Title: C2H2-type domain-containing protein (CELE_F54D8.6), Caenorhabditis elegans [Q8MQ25]

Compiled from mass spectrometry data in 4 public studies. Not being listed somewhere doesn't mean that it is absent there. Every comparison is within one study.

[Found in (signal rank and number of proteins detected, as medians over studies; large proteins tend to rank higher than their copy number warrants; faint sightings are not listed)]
• whole organism  #1700 of 2600 (2 studies, 520 to 2800)

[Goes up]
• ufd-3 mutant vs wild type, in whole Caenorhabditis elegans worms: 1.6x (n=3)
• day 5 vs day 1 of adulthood, wild type, in whole adult C. elegans worms: 2.3x (n=4)

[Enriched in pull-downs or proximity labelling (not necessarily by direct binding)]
• UV-crosslinked vs non-crosslinked oligo(dT) capture, vhl-1(ok161) mutant, in oligo(dT) pull-downs from young adult vhl-1(ok161) mutant Caenorhabditis elegans worms: 10x (n=2)